**Protoporphyrin**

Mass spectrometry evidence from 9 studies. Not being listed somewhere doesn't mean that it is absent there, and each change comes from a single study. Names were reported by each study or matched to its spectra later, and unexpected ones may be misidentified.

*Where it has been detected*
- feces (Homo sapiens) — 2 studies
- liver (Mus musculus) — 2 studies
- pancreas (Homo sapiens) — 1 study
- blood plasma (Homo sapiens) — 1 study
- kidney cortex (Mus musculus) — 1 study
- blood serum (Rattus norvegicus) — 1 study
- feces (microbial community with Homo sapiens) — 1 study

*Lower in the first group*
- high-fat diet vs chow diet [liver of adult male C57BL/6 mice]: 1.5× (n=4)